Collagen alpha-4(VI) chain (Col6a4) in Mus musculus [A2AX52]

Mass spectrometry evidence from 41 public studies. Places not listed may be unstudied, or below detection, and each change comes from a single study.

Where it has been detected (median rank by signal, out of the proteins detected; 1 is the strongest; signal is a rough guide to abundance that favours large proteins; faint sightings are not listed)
* intestinal villus [rank 52 of 1000 (1 study)]
* cortical GFP-negative cells [rank 500 of 3900 (2 studies, 250 to 750)]
* intestinal crypt (Paneth cell-enriched) [rank 260 of 1000 (1 study)]
* cecum [rank 630 of 4200 (1 study)]
* ovary [rank 820 of 6900 (2 studies, 370 to 1300)]
* jejunum [rank 750 of 5400 (3 studies, 420 to 1300)]
* proximal colon [rank 800 of 5900 (1 study)]
* ileum [rank 460 of 1600 (3 studies, 240 to 680)]
* intestinal smooth muscle [rank 380 of 960 (1 study)]
* ileum (Mus musculus with Schistosoma mansoni) [rank 570 of 1100 (1 study)]
* testis [rank 2200 of 7800 (4 studies, 1000 to 3700)]
* distal colon [rank 2100 of 6000 (1 study)]
* intestine [rank 2200 of 6000 (4 studies, 810 to 3400)]
* small intestine [rank 2200 of 6000 (2 studies, 1600 to 2900)]
* stomach [rank 2600 of 7700 (3 studies, 2000 to 3100)]
* colon (Mus musculus with Citrobacter rodentium) [rank 2100 of 4700 (1 study)]
* spleen [rank 3000 of 8200 (6 studies, 1400 to 6100)]
* colon [rank 3300 of 7500 (3 studies, 2000 to 3500)]
* large intestine [rank 3400 of 7300 (1 study)]
* thymus [rank 3600 of 7900 (2 studies, 3400 to 3800)]
* lung [rank 4200 of 6700 (2 studies, 2600 to 5800)]
* liver [rank 4600 of 7200 (1 study)]
* adipose tissue [rank 4500 of 6500 (1 study)]
* glomeruli [rank 5900 of 9700 (1 study)]

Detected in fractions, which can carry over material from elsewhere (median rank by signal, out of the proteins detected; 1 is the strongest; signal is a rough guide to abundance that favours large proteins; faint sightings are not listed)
* intestine, integral membranes [rank 180 of 1900 (1 study)]
* cerebellum, synaptic membranes [rank 800 of 3000 (1 study)]

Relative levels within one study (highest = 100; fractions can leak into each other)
* intestinal villus 100, intestinal crypt (Paneth cell-enriched) 20, intestinal smooth muscle 15

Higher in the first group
* treated vs untreated [distal colon of mice]: 1.9× (n=8)
* postnatal day 15 vs day 10 [oocytes isolated from mouse ovaries]: 4.6× (n=6)
* 4 weeks vs 1 week of age [spleen of C57BL/6J mice]: 1.8× (n=10)

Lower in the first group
* DSS colitis day 10 vs healthy [decellularized extracellular matrix of colon from mice]: 2.1× (n=5)
* hepatocyte Tsc1 knockout with RagA GTP vs wild type [livers of adult female mice after 24 h fasting]: 1.9× (n=4)
* old (24 months) vs young (3 months) [whole lung of C57BL/6 mice]: quantified only in young (n=4)

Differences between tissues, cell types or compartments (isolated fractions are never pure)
* GFP-positive interneurons vs GFP-negative cells, both from sham mice [Mus musculus]: 1.7× higher (n=6)
* distal vs proximal colon epithelium [Mus musculus]: 2.2× lower (n=4)
* crypt region (Paneth cell-enriched) vs villi [laser-capture microdissected regions of mouse small intestine]: 4.8× lower (n=3)